Title: Homo sapiens MAD2L1 (Mitotic spindle assembly checkpoint protein MAD2A) (entries 1 to 229 of 687)

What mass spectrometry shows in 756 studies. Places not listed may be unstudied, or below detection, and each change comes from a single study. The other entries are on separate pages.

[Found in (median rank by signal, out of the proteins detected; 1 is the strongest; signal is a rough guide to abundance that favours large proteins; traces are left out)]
A2780 cells	no. 550 of 7300 (3 studies, 470 to 700)
OV81.2 cells	no. 660 of 7200 (1 study)
2-cell embryo	no. 650 of 6100 (1 study)
iPSC-derived cardiomyocyte differentiation culture	no. 570 of 4400 (1 study)
lymphoma cell lines	no. 850 of 9100 (1 study)
CD4+ CAR-T cells	no. 670 of 5100 (1 study)
H460 cells	no. 790 of 6500 (1 study)
NIH:OVCAR-3 cells	no. 690 of 4900 (1 study)
trophectoderm-like cells	no. 920 of 8600 (1 study)
ES-2 cells	no. 700 of 4800 (1 study)
BLM cells	no. 910 of 7700 (1 study)
CD8+ CAR-T cells	no. 830 of 6400 (1 study)
HEK293A cells	no. 690 of 4400 (1 study)
SEM cells	no. 940 of 8100 (1 study)
Flp-In T-REx 293 cells	no. 960 of 8300 (1 study)
LS174T cells	no. 820 of 6000 (1 study)
Flp-In 293 cells	no. 960 of 7700 (1 study)
telencephalic organoids	no. 850 of 5900 (1 study)
MAST109 cells	no. 1100 of 8700 (1 study)
SK-MEL-147 cells	no. 1000 of 8000 (1 study)
MEG-01 cells	no. 1000 of 7300 (2 studies, 780 to 1200)
LX-2 cells	no. 1000 of 7300 (2 studies, 580 to 1400)
Merkel cell carcinoma xenograft tumor (Homo sapiens with Mus musculus)	no. 1200 of 11000 (1 study)
HCT-15 cells	no. 860 of 5400 (1 study)
neural stem cells	no. 1100 of 8400 (2 studies)
NCI-H1975 cells	no. 1100 of 7900 (1 study)
NT2 cells	no. 960 of 6100 (2 studies, 880 to 1000)
hematopoietic stem cells	no. 740 of 3500 (1 study)
giant cell tumor of bone cells	no. 1100 of 7000 (1 study)
IMR-90 cells	no. 1100 of 7500 (1 study)
NCI-H23 cells	no. 1000 of 6100 (2 studies, 980 to 1100)
293T cells (Homo sapiens with Severe acute respiratory syndrome coronavirus 2)	no. 1200 of 7600 (1 study)
LN-18 cells	no. 640 of 2300 (1 study)
HAP1 cells	no. 1100 of 7100 (11 studies, middle half 810 to 1400)
U251 cells	no. 1200 of 6600 (2 studies, 510 to 1800)
blastocyst	no. 1100 of 5800 (1 study)
neuroblastoma cells	no. 740 of 2700 (2 studies, 720 to 770)
Mast97 cells	no. 1300 of 8700 (1 study)
SK-MEL-2 cells	no. 1200 of 6600 (1 study)
IGROV1 cells	no. 1100 of 5200 (1 study)
HEK293 Flp-In cells	no. 1400 of 8400 (1 study)
SH-SY5Y cells	no. 1300 of 7500 (13 studies, middle half 1100 to 1500)
KCNR cells	no. 1400 of 8700 (1 study)
KM12SM cells	no. 1200 of 6700 (1 study)
PL-21 cells	no. 1100 of 5700 (1 study)
U1 cells (Homo sapiens with Human immunodeficiency virus 1)	no. 1200 of 6400 (1 study)
ChiPS4 cells	no. 940 of 3900 (1 study)
pluripotent stem cells	no. 1200 of 5600 (1 study)
SKM-1 cells	no. 1200 of 6000 (1 study)
T24 cells	no. 1400 of 7700 (2 studies, 1300 to 1400)
DLD-1 cells	no. 1300 of 6600 (5 studies, 1100 to 2200)
SK-N-BE(2) cells	no. 1300 of 6600 (2 studies, 1000 to 1500)
Huh7 cells (Homo sapiens with Severe acute respiratory syndrome coronavirus 2)	no. 1400 of 7600 (1 study)
HT-29 cells	no. 1500 of 8300 (4 studies, 1000 to 2900)
22Rv1 cells	no. 1200 of 6000 (5 studies, 1200 to 2500)
A431 cells	no. 1400 of 7900 (3 studies, 1200 to 2400)
SW480 cells	no. 1400 of 6900 (7 studies, 820 to 2600)
osteosarcoma cells	no. 1400 of 7100 (1 study)
imBMEP-A cells	no. 980 of 3500 (1 study)
neural progenitor cells	no. 1400 of 7300 (3 studies, 510 to 3300)
Jurkat cells	no. 1300 of 6200 (17 studies, middle half 1100 to 1600)
B-ALL cells	no. 710 of 1800 (1 study)
T-ALL cells	no. 1400 of 7500 (1 study)
JeKo-1 cells	no. 1200 of 5500 (1 study)
RS4;11 cells	no. 1300 of 5800 (1 study)
EA.hy926 cells	no. 1500 of 7900 (2 studies, 1300 to 1700)
MOLM-13 cells	no. 1500 of 7600 (2 studies, 1100 to 1800)
K562 cells	no. 1300 of 5900 (21 studies, middle half 1200 to 1500)
EOL-1 cells	no. 1300 of 5900 (1 study)
OVSAHO cells	no. 1200 of 5000 (1 study)
pelvis bone marrow	no. 1300 of 5500 (1 study)
H441 cells	no. 1500 of 7700 (2 studies, 1400 to 1700)
MFM223 and MDA-MB-231 cells	no. 1500 of 6900 (1 study)
LUHMES cells	no. 1200 of 4700 (2 studies, 580 to 1800)
HEK293T cells	no. 1300 of 5700 (37 studies, middle half 960 to 2100)
SK-OV-3 cells	no. 1200 of 4900 (2 studies, 1200 to 1300)
HL-60 cells	no. 1400 of 5700 (3 studies, 960 to 1800)
A549-ACE2 cells	no. 1400 of 5700 (3 studies, 1200 to 3000)
induced pluripotent stem cells	no. 1500 of 7300 (18 studies, middle half 1400 to 1700)
HEL cells	no. 1400 of 5500 (1 study)
GSC456 glioblastoma stem cells	no. 1500 of 7000 (1 study)
HEK293 cells	no. 1400 of 6000 (47 studies, middle half 930 to 2000)
BE(2)-C cells	no. 1400 of 5400 (2 studies, 760 to 2000)
iPSC-derived midbrain progenitor cells	no. 1500 of 6700 (1 study)
DU145 cells	no. 1400 of 6200 (2 studies, 1000 to 1900)
KURAMOCHI cells	no. 1300 of 5100 (1 study)
pancreatic cancer cells	no. 1400 of 5900 (2 studies, 790 to 2000)
melanoma	no. 1600 of 7400 (2 studies, 800 to 2400)
SaOS-2 cells	no. 1400 of 5400 (2 studies, 1200 to 1500)
A549-ACE2 cells (Homo sapiens with Severe acute respiratory syndrome coronavirus 2)	no. 1400 of 5700 (3 studies, 1300 to 3100)
SeAx cells	no. 1100 of 3500 (1 study)
stem cell-derived cerebral organoids	no. 1400 of 5600 (1 study)
embryonic stem cells	no. 1600 of 7200 (5 studies, 880 to 2300)
mobilized peripheral blood CD34+ cells	no. 1700 of 8300 (1 study)
A1847 cells	no. 1300 of 4400 (1 study)
MV4-11 cells	no. 1500 of 6300 (6 studies, 1400 to 1800)
HT-1080 cells	no. 1400 of 5000 (5 studies, 910 to 2400)
OCI-AML2 cells	no. 1400 of 5200 (2 studies, 1200 to 1600)
HCT116 cells	no. 1500 of 6000 (25 studies, middle half 1000 to 1900)
OECM-1 cells	no. 1600 of 6700 (1 study)
HD-MB03 cells	no. 1300 of 4300 (2 studies, 570 to 2000)
ML-2 cells	no. 1500 of 5800 (1 study)
T-REx-293 cells	no. 1700 of 7100 (2 studies, 1300 to 2000)
RD cells	no. 1800 of 7700 (2 studies, 1400 to 2200)
H9 embryonic stem cells	no. 1400 of 4600 (1 study)
HMy2.C1R cells	no. 1800 of 7700 (1 study)
cultured cancer cells	no. 1800 of 8300 (1 study)
CD4+ T cells	no. 1800 of 7700 (2 studies, 1700 to 1900)
SKOV3-IP1 cells	no. 1600 of 6300 (1 study)
SK-N-BE(2) cells (Homo sapiens with Human alphaherpesvirus 3)	no. 1500 of 5600 (1 study)
C1R cells	no. 980 of 2200 (1 study)
A673 cells	no. 1600 of 5900 (2 studies, 1500 to 1700)
embryoid bodies	no. 1800 of 7200 (1 study)
NB4 cells	no. 1600 of 6000 (1 study)
Huh7 cells (Homo sapiens with SARS coronavirus)	no. 1700 of 6500 (1 study)
WM239A cells	no. 1800 of 7200 (1 study)
SW620 cells	no. 1800 of 6800 (3 studies, 1500 to 3400)
leukemic stem/progenitor cells	no. 1900 of 7800 (1 study)
OVCAR-3 cells	no. 2000 of 8700 (2 studies, 1500 to 2600)
iPSC-derived cardiac cells	no. 1800 of 6800 (1 study)
MOLT-4 cells	no. 1600 of 5600 (2 studies)
jejunal enteroids	no. 1800 of 6700 (1 study)
Huh7 xenograft tumor (Homo sapiens with Mus musculus)	no. 1400 of 4400 (1 study)
U937 cells	no. 1700 of 5800 (5 studies, 1300 to 2700)
HMEC-1 cells	no. 1300 of 3300 (1 study)
hESC-derived organoids	no. 1900 of 7200 (1 study)
Ewing sarcoma xenograft tumors (Homo sapiens with Mus musculus)	no. 1700 of 5600 (1 study)
neuroepithelial stem cells	no. 1300 of 3200 (1 study)
vertebra bone marrow	no. 1700 of 5400 (1 study)
medulloblastoma tumor	no. 2000 of 8300 (1 study)
DAOY cells	no. 1700 of 5900 (2 studies, 1400 to 2000)
SW1463 cells	no. 2100 of 8600 (1 study)
Huh7 cells (Homo sapiens with MERS coronavirus)	no. 1900 of 6900 (1 study)
AC16 cells	no. 1800 of 6500 (2 studies, 1700 to 2000)
SIG-M5 cells	no. 1700 of 5800 (1 study)
KG-1a cells	no. 1800 of 6000 (1 study)
T cells	no. 1400 of 3900 (6 studies, 640 to 2100)
NT2-D1 cells	no. 1600 of 4800 (1 study)
brain organoids (Homo sapiens with Oropouche virus)	no. 1700 of 5200 (1 study)
Caco-2 cells (Homo sapiens with Severe acute respiratory syndrome coronavirus 2)	no. 1700 of 5200 (3 studies, 1700 to 2400)
RMG-1 cells	no. 1200 of 2500 (1 study)
293T cells	no. 1700 of 5400 (2 studies, 1200 to 2200)
mammary epithelial and breast cancer cell lines	no. 1500 of 4300 (1 study)
iPSC-derived astrocytes (Homo sapiens with JC polyomavirus)	no. 2000 of 7600 (1 study)
Kasumi-1 cells	no. 1600 of 4500 (3 studies, 1100 to 1800)
A549 cells (Homo sapiens with Influenza B virus)	no. 1700 of 5300 (1 study)
HPNE cells	no. 1700 of 4900 (1 study)
rectal cancer	no. 1500 of 4000 (1 study)
MM6 cells	no. 1800 of 5900 (1 study)
THP-1 cells	no. 1800 of 6000 (11 studies, middle half 1500 to 2400)
PLB-985 cells	no. 1800 of 5900 (1 study)
OCI-AML5 cells	no. 1800 of 5900 (1 study)
H1792 cells	no. 1300 of 2900 (1 study)
JHOC-5 cells	no. 2000 of 6900 (2 studies, 1300 to 2700)
A375R cells	no. 1800 of 5600 (1 study)
HPB-ALL cells	no. 1400 of 3200 (1 study)
Caco-2 cells	no. 1700 of 5200 (5 studies, 1500 to 4200)
Ishikawa cells	no. 1800 of 5400 (2 studies, 1700 to 1900)
colon organoids	no. 2100 of 7500 (1 study)
A375 cells	no. 1900 of 6000 (12 studies, middle half 1700 to 2200)
MUTZ-3 cells	no. 1600 of 4200 (1 study)
MIA PaCa-2 cells	no. 1900 of 6100 (9 studies, middle half 1400 to 2300)
SK-N-BE(2)-C cells	no. 1700 of 4700 (1 study)
RKO cells	no. 1800 of 5600 (8 studies, middle half 1300 to 2300)
OE33 cells	no. 1800 of 5500 (1 study)
placenta barrier model	no. 2100 of 7000 (1 study)
Ewing sarcoma cells	no. 2200 of 7300 (1 study)
GAMG cells	no. 2100 of 7000 (2 studies, 1600 to 2600)
SD-1 cells	no. 1900 of 5700 (1 study)
hTERT RPE-1 cells	no. 2100 of 7100 (3 studies, 1300 to 3900)
MDA-MB-231 cells	no. 1800 of 4900 (30 studies, middle half 1500 to 2200)
SNU-C5 cells (Homo sapiens with Escherichia coli)	no. 2400 of 9100 (1 study)
tumor pericytes	no. 1900 of 5600 (1 study)
dermal microvascular endothelial cells	no. 2100 of 6700 (2 studies)
glioma stem cells	no. 2200 of 7000 (3 studies, 1100 to 2300)
Ramos cells	no. 1900 of 5500 (4 studies, 1300 to 2400)
OKF6/TERT1 cells	no. 1700 of 4100 (1 study)
prostate cancer organoids	no. 2200 of 7100 (1 study)
UT-7 cells	no. 2000 of 5900 (1 study)
U2OS cells	no. 1900 of 5400 (17 studies, middle half 1600 to 2200)
SET-2 cells	no. 2000 of 5900 (1 study)
MCF10A cells	no. 2100 of 6400 (6 studies, 1100 to 3000)
SUM159PT cells	no. 2000 of 6000 (4 studies, 880 to 2600)
SCaBER cells	no. 2000 of 5400 (1 study)
1321N1 cells	no. 2800 of 11000 (1 study)
ME-1 cells	no. 2000 of 5800 (1 study)
BJ-5ta cells	no. 2200 of 6400 (1 study)
Panc 10.05 cells	no. 2000 of 5500 (1 study)
Mono-Mac-6 cells	no. 2100 of 6000 (1 study)
MelJuSo cells	no. 2000 of 5000 (2 studies, 1600 to 2300)
LPS141 cells	no. 2200 of 6600 (1 study)
KM12 cells	no. 2000 of 5500 (2 studies, 1100 to 3000)
HepG2 cells	no. 2300 of 7000 (16 studies, middle half 2000 to 2700)
UM-UC-3 cells	no. 1800 of 4100 (2 studies, 1600 to 2000)
SNU-C5 cells	no. 2500 of 8000 (1 study)
LS180 cells	no. 2900 of 11000 (1 study)
LNCaP cells	no. 2200 of 6300 (5 studies, 920 to 3600)
KM12C cells	no. 2300 of 6800 (1 study)
iPS cells	no. 1800 of 3800 (4 studies, 1200 to 2100)
iPSC-derived cardioids	no. 1900 of 4600 (1 study)
pelvis	no. 2100 of 5400 (1 study)
NALM-6 cells	no. 2600 of 8100 (1 study)
MRC-5 cells	no. 1700 of 3500 (1 study)
Calu-3 cells	no. 2500 of 7400 (2 studies, 2000 to 2900)
pancreatic duct-like organoids	no. 2100 of 5200 (2 studies, 1800 to 2300)
RPE1 cells	no. 1900 of 4600 (3 studies, 1700 to 2600)
MM.1S cells	no. 2200 of 5600 (8 studies, middle half 1900 to 2900)
Huh1 cells	no. 2200 of 5900 (2 studies, 2000 to 2400)
143B cells	no. 1900 of 4500 (1 study)
H1299 cells	no. 2500 of 7300 (3 studies, 1400 to 3400)
frontal lobe	no. 1600 of 3000 (1 study)
OPM-2 cells	no. 2600 of 8100 (1 study)
NCI-H2030 cells	no. 2300 of 6200 (1 study)
OV231 cells	no. 2500 of 7200 (1 study)
CD8+ T cells	no. 1600 of 2900 (1 study)
BT-474 cells	no. 2300 of 6100 (3 studies, 2000 to 2600)
HUVEC	no. 2700 of 8500 (3 studies, 2100 to 4000)
MCF-7 cells	no. 2300 of 6400 (20 studies, middle half 1600 to 2700)
HLE-B3 cells	no. 2000 of 4600 (1 study)
low-grade serous ovarian cancer cells	no. 1700 of 3400 (1 study)
neural stem cell spheroids	no. 1500 of 2600 (1 study)
iPSC-derived neuronal cells	no. 2600 of 7600 (1 study)
QBI-293 cells	no. 2500 of 7000 (1 study)
PC-3 cells	no. 2500 of 7200 (6 studies, 1700 to 4400)
medulloblastoma	no. 2600 of 7700 (2 studies, 2000 to 3300)
HEL92.1.7 cells	no. 2300 of 5800 (1 study)
Huh7 cells	no. 2600 of 7500 (8 studies, middle half 1500 to 3900)
LNCaP-abl cells	no. 1300 of 1900 (1 study)
MO3.13 cells	no. 1700 of 3200 (1 study)